Title: RNA helicase (DmRH27), Drosophila melanogaster [Q9VTC1]

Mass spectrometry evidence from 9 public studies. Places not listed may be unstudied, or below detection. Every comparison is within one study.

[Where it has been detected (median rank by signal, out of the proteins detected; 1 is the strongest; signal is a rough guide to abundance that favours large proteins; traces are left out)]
* S2R+ cells — rank 1300 of 4200 (1 study)
* head — rank 1900 of 5300 (3 studies, 1800 to 3300)
* prepupa — rank 3200 of 6900 (1 study)
* larva — rank 3000 of 5000 (1 study)
* testis — rank 3600 of 5700 (1 study)

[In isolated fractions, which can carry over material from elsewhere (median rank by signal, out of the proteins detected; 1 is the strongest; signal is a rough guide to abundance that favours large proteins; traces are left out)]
* Kc167 cells, nucleus — rank 940 of 3600 (1 study)
* L2-4 cells, final pellet — rank 930 of 3300 (1 study)

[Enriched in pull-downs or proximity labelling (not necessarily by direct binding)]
* anti-BRP immunoprecipitation vs IgG control, in immunoprecipitates from synaptosome preparations of adult Drosophila melanogaster heads: 9.2-fold (n=4)